# I79_024438 Glutathione-dependent dehydroascorbate reductase, Cricetulus griseus

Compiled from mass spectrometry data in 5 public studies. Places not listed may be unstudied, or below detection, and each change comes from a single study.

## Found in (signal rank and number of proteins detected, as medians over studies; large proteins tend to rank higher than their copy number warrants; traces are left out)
CHO-K1 cells: #910 of 4400 (3 studies, 880 to 1000)

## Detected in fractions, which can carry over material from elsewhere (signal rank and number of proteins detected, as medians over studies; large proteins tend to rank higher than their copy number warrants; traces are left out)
CHO cells, culture medium: #220 of 1400 (1 study)
CHO cells, subcellular fractions pooled: #600 of 4600 (1 study)